Phosphosite changes in human DLD-1 colorectal cancer cells after brief serum stimulation (1 to 202 of 5067)

DLD-1 is a human colorectal adenocarcinoma cell line. Cells were serum-starved for four hours and then given 10% fetal bovine serum for 10 minutes, or left unstimulated, before lysis in boiling SDS. Phosphopeptides were enriched on Ti-IMAC beads and measured label-free by data-independent acquisition. Serum growth factors switch on Ras–ERK and PI3K–AKT–mTOR signalling within minutes.

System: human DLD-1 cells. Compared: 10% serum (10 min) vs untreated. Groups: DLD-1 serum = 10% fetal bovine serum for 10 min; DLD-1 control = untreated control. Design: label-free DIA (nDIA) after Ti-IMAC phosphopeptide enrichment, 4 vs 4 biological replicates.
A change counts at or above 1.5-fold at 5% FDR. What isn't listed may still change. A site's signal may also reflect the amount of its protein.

Of 25533 phosphorylation sites tested, 2975 were higher and 2092 lower in “DLD-1 serum” than in “DLD-1 control”.

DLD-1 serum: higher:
- Condensin complex subunit 1 (NCAPD2 S1330) [Q15021]: 910×, 4/4 agree
- Eukaryotic translation initiation factor 4E-binding protein 1 (EIF4EBP1 T37) [Q13541]: 840×, 4/4 agree
- 5'-3' exoribonuclease 2 (XRN2 S473) [Q9H0D6]: 800×, 4/4 agree
- Reticulon-4 (RTN4 S182) [Q9NQC3]: 630×, 4/4 agree
- Paxillin (PXN S170) [P49023]: 570×, 4/4 agree
- Pleckstrin homology domain-containing family A member 7 (PLEKHA7 S871) [Q6IQ23]: 490×, 4/4 agree
- Zinc finger protein 217 (ZNF217 S974) [O75362]: 480×, 4/4 agree
- Hematopoietic SH2 domain-containing protein (HSH2D S298) [Q96JZ2]: 450×, 4/4 agree
- Protein ELYS (AHCTF1 S1214) [Q8WYP5]: 410×, 4/4 agree
- Biorientation of chromosomes in cell division protein 1-like 1 (BOD1L1 S659) [Q8NFC6]: 400×, 4/4 agree
- Nuclear receptor corepressor 1 (NCOR1 S88) [O75376]: 380×, 4/4 agree
- Transcription intermediary factor 1-beta (TRIM28 S14) [Q13263]: 380×, 4/4 agree
- ADP-ribosylation factor-binding protein GGA2 (GGA2 S400) [Q9UJY4]: 350×, 4/4 agree
- Histone-lysine N-methyltransferase SETD1A (SETD1A T1167) [O15047]: 350×, 4/4 agree
- Histone-lysine N-methyltransferase SETD1A (SETD1A S1169) [O15047]: 350×, 4/4 agree
- Protein LYRIC (MTDH S494) [Q86UE4]: 340×, 4/4 agree
- Bromodomain-containing protein 2 (BRD2 S37) [P25440]: 310×, 4/4 agree
- Transcription intermediary factor 1-beta (TRIM28 S437) [Q13263]: 310×, 4/4 agree
- Insulin receptor substrate 1 (IRS1 S307) [P35568]: 310×, 4/4 agree
- PHD finger protein 12 (PHF12 S662) [Q96QT6]: 290×, 4/4 agree
- 5'-AMP-activated protein kinase catalytic subunit alpha-1 (PRKAA1 S356) [Q13131]: 290×, 4/4 agree
- Protein Jade-1 (JADE1 T92) [Q6IE81]: 270×, 4/4 agree
- SH2 domain-containing protein 3A (SH2D3A S145) [Q9BRG2]: 260×, 4/4 agree
- Cyclic AMP-responsive element-binding protein 1 (CREB1 S256) [P16220]: 260×, 4/4 agree
- Transcription factor SOX-9 (SOX9 S30) [P48436]: 260×, 4/4 agree
- Prickle-like protein 2 (PRICKLE2 S695) [Q7Z3G6]: 240×, 4/4 agree
- Type 2 phosphatidylinositol 4,5-bisphosphate 4-phosphatase (PIP4P2 S16) [Q8N4L2]: 230×, 4/4 agree
- RalBP1-associated Eps domain-containing protein 1 (REPS1 S535) [Q96D71]: 220×, 4/4 agree
- Nuclear factor 1 A-type (NFIA S373) [Q12857]: 220×, 4/4 agree
- Disintegrin and metalloproteinase domain-containing protein 17 (ADAM17 S785) [P78536]: 210×, 4/4 agree
- Rho GTPase-activating protein 17 (ARHGAP17 S702) [Q68EM7]: 200×, 4/4 agree
- Centromere protein K (CENPK T91) [Q9BS16]: 200×, 4/4 agree
- Leucine-rich repeat-containing protein 41 (LRRC41 T327) [Q15345]: 190×, 4/4 agree
- Histone acetyltransferase KAT5 (KAT5 S190) [Q92993]: 170×, 4/4 agree
- EH domain-binding protein 1 (EHBP1 S664) [Q8NDI1]: 170×, 4/4 agree
- Nuclear factor of activated T-cells, cytoplasmic 3 (NFATC3 S344) [Q12968]: 170×, 4/4 agree
- Microtubule-associated serine/threonine-protein kinase 2 (MAST2 S1362) [Q6P0Q8]: 170×, 4/4 agree
- Mediator of RNA polymerase II transcription subunit 17 (MED17 S10) [Q9NVC6]: 170×, 4/4 agree
- Keratinocyte differentiation factor 1 (KDF1 S209) [Q8NAX2]: 170×, 4/4 agree
- Zinc transporter ZIP3 (SLC39A3 Y147) [Q9BRY0]: 170×, 4/4 agree
- WD repeat-containing protein 47 (WDR47 S297) [O94967]: 170×, 4/4 agree
- Dystrophin (DMD S3552) [P11532]: 160×, 4/4 agree
- E3 ubiquitin-protein ligase MYCBP2 (MYCBP2 S2687) [O75592]: 160×, 4/4 agree
- A-kinase anchor protein 11 (AKAP11 Y424) [Q9UKA4]: 160×, 4/4 agree
- Type 2 phosphatidylinositol 4,5-bisphosphate 4-phosphatase (PIP4P2 S14) [Q8N4L2]: 150×, 4/4 agree
- Lymphokine-activated killer T-cell-originated protein kinase (PBK S32) [Q96KB5]: 140×, 4/4 agree
- Transmembrane protein 134 (TMEM134 S70) [Q9H6X4]: 140×, 4/4 agree
- Palladin (PALLD S763) [Q8WX93]: 140×, 4/4 agree
- Lymphokine-activated killer T-cell-originated protein kinase (PBK T24) [Q96KB5]: 140×, 4/4 agree
- TBC1 domain family member 4 (TBC1D4 S751) [O60343]: 140×, 4/4 agree
- E1A-binding protein p400 (EP400 S315) [Q96L91]: 140×, 4/4 agree
- Transmembrane protein 200A (TMEM200A S326) [Q86VY9]: 140×, 4/4 agree
- Rho guanine nucleotide exchange factor 5 (ARHGEF5 S1136) [Q12774]: 130×, 4/4 agree
- Runt-related transcription factor 2 (RUNX2 S294) [Q13950]: 130×, 4/4 agree
- Telomere-associated protein RIF1 (RIF1 T1220) [Q5UIP0]: 130×, 4/4 agree
- C-Jun-amino-terminal kinase-interacting protein 4 (SPAG9 T276) [O60271]: 130×, 4/4 agree
- Ribosomal protein S6 kinase alpha-3 (RPS6KA3 T577) [P51812]: 130×, 4/4 agree
- TATA-binding protein-associated factor 2N (TAF15 S295) [Q92804]: 130×, 4/4 agree
- Protein strawberry notch homolog 1 (SBNO1 S815) [A3KN83]: 130×, 4/4 agree
- 26S proteasome non-ATPase regulatory subunit 1 (PSMD1 S907) [Q99460]: 120×, 4/4 agree
- Structure-specific endonuclease subunit SLX4 (SLX4 T592) [Q8IY92]: 120×, 4/4 agree
- Zinc finger CCCH domain-containing protein 13 (ZC3H13 S1364) [Q5T200]: 120×, 4/4 agree
- Stromal interaction molecule 2 (STIM2 S522) [Q9P246]: 120×, 4/4 agree
- G protein-regulated inducer of neurite outgrowth 1 (GPRIN1 T877) [Q7Z2K8]: 120×, 4/4 agree
- PH-interacting protein (PHIP S674) [Q8WWQ0]: 120×, 4/4 agree
- Epidermal growth factor receptor kinase substrate 8-like protein 3 (EPS8L3 S420) [Q8TE67]: 110×, 4/4 agree
- Nuclear pore complex protein Nup93 (NUP93 S80) [Q8N1F7]: 110×, 4/4 agree
- Pleckstrin homology domain-containing family M member 1 (PLEKHM1 S435) [Q9Y4G2]: 110×, 4/4 agree
- Ezrin (EZR S536) [P15311]: 110×, 4/4 agree
- Rho guanine nucleotide exchange factor 2 (ARHGEF2 T175) [Q92974]: 110×, 4/4 agree
- Sorting nexin-16 (SNX16 S70) [P57768]: 110×, 4/4 agree
- Pre-mRNA cleavage complex 2 protein Pcf11 (PCF11 S182) [O94913]: 110×, 4/4 agree
- Nucleoprotein TPR (TPR S1660) [P12270]: 110×, 4/4 agree
- Protein furry homolog-like (FRYL S2332) [O94915]: 100×, 4/4 agree
- Partitioning defective 3 homolog (PARD3 S692) [Q8TEW0]: 100×, 4/4 agree
- Nucleoporin NUP35 (NUP35 S25) [Q8NFH5]: 100×, 4/4 agree
- MICAL-like protein 2 (MICALL2 S726) [Q8IY33]: 99×, 4/4 agree
- Reticulon-3 (RTN3 S246) [O95197]: 99×, 4/4 agree
- Plectin (PLEC S4406) [Q15149]: 99×, 4/4 agree
- Probable ATP-dependent RNA helicase DDX17 (DDX17 S571) [Q92841]: 98×, 4/4 agree
- Upstream-binding factor 1-like protein 1 (UBTFL1 S292) [P0CB47]: 98×, 4/4 agree
- Serine/threonine-protein kinase B-raf (BRAF T753) [P15056]: 98×, 4/4 agree
- G2 and S phase-expressed protein 1 (GTSE1 S476) [Q9NYZ3]: 97×, 4/4 agree
- FMR1-interacting protein NUFIP2 (NUFIP2 S586) [Q7Z417]: 95×, 4/4 agree
- Receptor tyrosine-protein kinase erbB-2 (ERBB2 S998) [P04626]: 95×, 4/4 agree
- Myosin phosphatase Rho-interacting protein (MPRIP T295) [Q6WCQ1]: 95×, 4/4 agree
- Copine-3 (CPNE3 S476) [O75131]: 94×, 4/4 agree
- Ras GTPase-activating protein nGAP (RASAL2 S954) [Q9UJF2]: 92×, 4/4 agree
- Coiled-coil domain-containing protein 85C (CCDC85C Y270) [A6NKD9]: 92×, 4/4 agree
- Zinc finger and BTB domain-containing protein 38 (ZBTB38 S288) [Q8NAP3]: 92×, 4/4 agree
- Mediator of RNA polymerase II transcription subunit 26 (MED26 T323) [O95402]: 91×, 4/4 agree
- Transcriptional repressor p66-beta (GATAD2B S338) [Q8WXI9]: 90×, 4/4 agree
- Sex comb on midleg-like protein 1 (SCML1 S150) [Q9UN30]: 90×, 4/4 agree
- Nucleotidyltransferase MB21D2 (MB21D2 S433) [Q8IYB1]: 90×, 4/4 agree
- Katanin-interacting protein (KATNIP S790) [O60303]: 90×, 4/4 agree
- Mediator of RNA polymerase II transcription subunit 1 (MED1 S588) [Q15648]: 89×, 4/4 agree
- Zinc finger and BTB domain-containing protein 5 (ZBTB5 S208) [O15062]: 89×, 4/4 agree
- Insulin receptor substrate 1 (IRS1 S413) [P35568]: 89×, 4/4 agree
- PRKC apoptosis WT1 regulator protein (PAWR S108) [Q96IZ0]: 88×, 4/4 agree
- Ubiquitin carboxyl-terminal hydrolase 43 (USP43 S844) [Q70EL4]: 85×, 4/4 agree
- Tensin-3 (TNS3 S361) [Q68CZ2]: 84×, 4/4 agree

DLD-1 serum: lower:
- Oxysterol-binding protein-related protein 3 (OSBPL3 S303) [Q9H4L5]: 2000×, 4/4 agree
- Neuroblast differentiation-associated protein AHNAK (AHNAK S212) [Q09666]: 2000×, 4/4 agree
- Afadin (AFDN S1698) [P55196]: 730×, 4/4 agree
- Plakophilin-2 (PKP2 S227) [Q99959]: 640×, 4/4 agree
- GTPase-activating protein and VPS9 domain-containing protein 1 (GAPVD1 S758) [Q14C86]: 480×, 4/4 agree
- Zinc finger CCCH domain-containing protein 7B (ZC3H7B S217) [Q9UGR2]: 470×, 4/4 agree
- Rho GTPase-activating protein 32 (ARHGAP32 S731) [A7KAX9]: 430×, 4/4 agree
- Eukaryotic translation initiation factor 4 gamma 1 (EIF4G1 T205) [Q04637]: 420×, 4/4 agree
- Centrosomal protein of 131 kDa (CEP131 S89) [Q9UPN4]: 370×, 4/4 agree
- Tensin-3 (TNS3 S379) [Q68CZ2]: 330×, 4/4 agree
- Zinc finger protein 48 (ZNF48 S416) [Q96MX3]: 310×, 4/4 agree
- Inactive tyrosine-protein kinase PRAG1 (PRAG1 S800) [Q86YV5]: 310×, 4/4 agree
- Leucine-rich repeat flightless-interacting protein 2 (LRRFIP2 S323) [Q9Y608]: 300×, 4/4 agree
- Serine/threonine-protein kinase N1 (PKN1 T774) [Q16512]: 300×, 4/4 agree
- CDK5 and ABL1 enzyme substrate 1 (CABLES1 S291) [Q8TDN4]: 290×, 4/4 agree
- TBC1 domain family member 4 (TBC1D4 S754) [O60343]: 290×, 4/4 agree
- Eukaryotic translation initiation factor 4 gamma 1 (EIF4G1 T207) [Q04637]: 280×, 4/4 agree
- Nuclear factor NF-kappa-B p105 subunit (NFKB1 T939) [P19838]: 270×, 4/4 agree
- Disco-interacting protein 2 homolog B (DIP2B S258) [Q9P265]: 250×, 4/4 agree
- Protein phosphatase 1 regulatory subunit 35 (PPP1R35 S47) [Q8TAP8]: 240×, 4/4 agree
- RalBP1-associated Eps domain-containing protein 1 (REPS1 Y116) [Q96D71]: 240×, 4/4 agree
- Thyroid hormone receptor-associated protein 3 (THRAP3 S306) [Q9Y2W1]: 230×, 4/4 agree
- Keratin, type II cytoskeletal 8 (KRT8 S477) [P05787]: 210×, 4/4 agree
- Eukaryotic translation initiation factor 3 subunit G (EIF3G T41) [O75821]: 210×, 4/4 agree
- NHS-like protein 3 (NHSL3 S570) [Q9P206]: 200×, 4/4 agree
- Chromodomain-helicase-DNA-binding protein 8 (CHD8 Y2516) [Q9HCK8]: 200×, 4/4 agree
- Beta-2-syntrophin (SNTB2 S395) [Q13425]: 200×, 4/4 agree
- Lysine-specific demethylase 2A (KDM2A S731) [Q9Y2K7]: 190×, 4/4 agree
- Protein regulator of cytokinesis 1 (PRC1 S265) [O43663]: 180×, 4/4 agree
- Histone deacetylase 4 (HDAC4 S350) [P56524]: 180×, 4/4 agree
- Methyl-CpG-binding domain protein 5 (MBD5 S300) [Q9P267]: 170×, 4/4 agree
- ELKS/Rab6-interacting/CAST family member 1 (ERC1 S109) [Q8IUD2]: 170×, 4/4 agree
- Synergin gamma (SYNRG S1085) [Q9UMZ2]: 160×, 4/4 agree
- DENN domain-containing protein 1A (DENND1A S473) [Q8TEH3]: 160×, 4/4 agree
- DNA ligase 1 (LIG1 T97) [P18858]: 160×, 4/4 agree
- E3 ubiquitin-protein ligase NEDD4-like (NEDD4L S303) [Q96PU5]: 150×, 4/4 agree
- Serine/threonine-protein kinase D3 (PRKD3 S31) [O94806]: 150×, 4/4 agree
- TBC1 domain family member 10B (TBC1D10B T152) [Q4KMP7]: 140×, 4/4 agree
- Histone-lysine N-methyltransferase SETD1A (SETD1A S565) [O15047]: 140×, 4/4 agree
- RalBP1-associated Eps domain-containing protein 1 (REPS1 S558) [Q96D71]: 140×, 4/4 agree
- Rho GTPase-activating protein 44 (ARHGAP44 Y504) [Q17R89]: 140×, 4/4 agree
- Lysine-specific demethylase 3B (KDM3B S778) [Q7LBC6]: 140×, 4/4 agree
- Ras GTPase-activating protein nGAP (RASAL2 S634) [Q9UJF2]: 140×, 4/4 agree
- Cyanocobalamin reductase / alkylcobalamin dealkylase (MMACHC S247) [Q9Y4U1]: 140×, 4/4 agree
- Nuclear pore complex protein Nup214 (NUP214 S430) [P35658]: 140×, 4/4 agree
- RNA-binding motif protein, X chromosome (RBMX S330) [P38159]: 130×, 4/4 agree
- Leucine zipper protein 1 (LUZP1 S639) [Q86V48]: 130×, 4/4 agree
- Prelamin-A/C (LMNA S616) [P02545]: 130×, 4/4 agree
- Zinc finger C3H1 domain-containing protein (ZFC3H1 S805) [O60293]: 120×, 4/4 agree
- Gamma-adducin (ADD3 T481) [Q9UEY8]: 120×, 4/4 agree
- LIM domain only protein 7 (LMO7 S1012) [Q8WWI1]: 120×, 4/4 agree
- 5'-3' exoribonuclease 2 (XRN2 S471) [Q9H0D6]: 120×, 4/4 agree
- Cyclin-Y (CCNY S100) [Q8ND76]: 120×, 4/4 agree
- Serine-rich coiled-coil domain-containing protein 2 (CCSER2 S223) [Q9H7U1]: 120×, 4/4 agree
- Extended synaptotagmin-2 (ESYT2 S736) [A0FGR8]: 110×, 4/4 agree
- Actin remodeling regulator NHS (NHS S571) [Q6T4R5]: 110×, 4/4 agree
- AP2-associated protein kinase 1 (AAK1 S18) [Q2M2I8]: 110×, 4/4 agree
- PR domain zinc finger protein 2 (PRDM2 S743) [Q13029]: 98×, 4/4 agree
- Microtubule-actin cross-linking factor 1, isoforms 1/2/3/4/5 (MACF1 S7236) [Q9UPN3]: 98×, 4/4 agree
- Nuclear envelope pore membrane protein POM 121 (POM121 S712) [Q96HA1]: 96×, 4/4 agree
- Serine/threonine-protein kinase Nek9 (NEK9 T795) [Q8TD19]: 93×, 4/4 agree
- Nuclear receptor corepressor 2 (NCOR2 S2046) [Q9Y618]: 93×, 4/4 agree
- CLIP-associating protein 1 (CLASP1 S649) [Q7Z460]: 93×, 4/4 agree
- Protein TANC2 (TANC2 T434) [Q9HCD6]: 93×, 4/4 agree
- REST corepressor 3 (RCOR3 S375) [Q9P2K3]: 92×, 4/4 agree
- Epidermal growth factor receptor kinase substrate 8-like protein 1 (EPS8L1 T553) [Q8TE68]: 90×, 4/4 agree
- Forkhead box protein M1 (FOXM1 S613) [Q08050]: 90×, 4/4 agree
- Mitogen-activated protein kinase kinase kinase 7 (MAP3K7 S455) [O43318]: 89×, 4/4 agree
- Leucine zipper protein 1 (LUZP1 T441) [Q86V48]: 89×, 4/4 agree
- Protein polybromo-1 (PBRM1 S12) [Q86U86]: 88×, 4/4 agree
- MYND-type zinc finger-containing chromatin reader ZMYND8 (ZMYND8 S514) [Q9ULU4]: 88×, 4/4 agree
- Transcription factor HIVEP2 (HIVEP2 S771) [P31629]: 88×, 4/4 agree
- Serine/arginine repetitive matrix protein 2 (SRRM2 S890) [Q9UQ35]: 86×, 4/4 agree
- Sacsin (SACS T4266) [Q9NZJ4]: 83×, 4/4 agree
- DNA replication licensing factor MCM2 (MCM2 S5) [P49736]: 83×, 4/4 agree
- Serine/arginine repetitive matrix protein 2 (SRRM2 S895) [Q9UQ35]: 81×, 4/4 agree
- Regulator of MON1-CCZ1 complex (RMC1 S329) [Q96DM3]: 81×, 4/4 agree
- Uncharacterized protein C6orf132 (C6orf132 S759) [Q5T0Z8]: 80×, 4/4 agree
- CLIP-associating protein 1 (CLASP1 S636) [Q7Z460]: 79×, 4/4 agree
- Neuroblast differentiation-associated protein AHNAK (AHNAK S5641) [Q09666]: 78×, 4/4 agree
- Histone-lysine N-methyltransferase 2D (KMT2D S3986) [O14686]: 75×, 4/4 agree
- Centrosomal protein CCDC61 (CCDC61 S458) [Q9Y6R9]: 74×, 4/4 agree
- Sarcoplasmic/endoplasmic reticulum calcium ATPase 2 (ATP2A2 S335) [P16615]: 73×, 4/4 agree
- Putative Polycomb group protein ASXL2 (ASXL2 S526) [Q76L83]: 70×, 4/4 agree
- U2 snRNP-associated SURP motif-containing protein (U2SURP S238) [O15042]: 69×, 4/4 agree
- DENN domain-containing protein 4C (DENND4C S1333) [Q5VZ89]: 69×, 4/4 agree
- PHD finger protein 21A (PHF21A S455) [Q96BD5]: 69×, 4/4 agree
- Leucine-rich repeat and calponin homology domain-containing protein 4 (LRCH4 S281) [O75427]: 69×, 4/4 agree
- Exocyst complex component 1 (EXOC1 S491) [Q9NV70]: 69×, 4/4 agree
- Interferon regulatory factor 2-binding protein 1 (IRF2BP1 Y13) [Q8IU81]: 68×, 4/4 agree
- Nuclear factor 1 A-type (NFIA S360) [Q12857]: 68×, 4/4 agree
- E3 ubiquitin-protein ligase PPP1R11 (PPP1R11 T108) [O60927]: 67×, 4/4 agree
- Beta-2-syntrophin (SNTB2 S208) [Q13425]: 64×, 4/4 agree
- Desmoplakin (DSP S2608) [P15924]: 63×, 4/4 agree
- Coiled-coil domain-containing protein 9 (CCDC9 S376) [Q9Y3X0]: 62×, 4/4 agree
- Copine-3 (CPNE3 S240) [O75131]: 62×, 4/4 agree
- Signal-induced proliferation-associated 1-like protein 1 (SIPA1L1 S120) [O43166]: 60×, 4/4 agree
- Proline and serine-rich protein 2 (PROSER2 T45) [Q86WR7]: 59×, 4/4 agree
- Tax1-binding protein 1 (TAX1BP1 S723) [Q86VP1]: 59×, 4/4 agree
- Importin subunit beta-1 (KPNB1 S715) [Q14974]: 59×, 4/4 agree
- Protein FAM83B (FAM83B S764) [Q5T0W9]: 59×, 4/4 agree

EIF4EBP1 T37 rises; this is a priming site that mTORC1 phosphorylates on the translational repressor 4E-BP1. IRS1 S307, on insulin receptor substrate 1, also rises. Paired sites on one peptide, such as SETD1A T1167 and S1169, share identical values, and the largest folds come from sites detected in essentially one condition.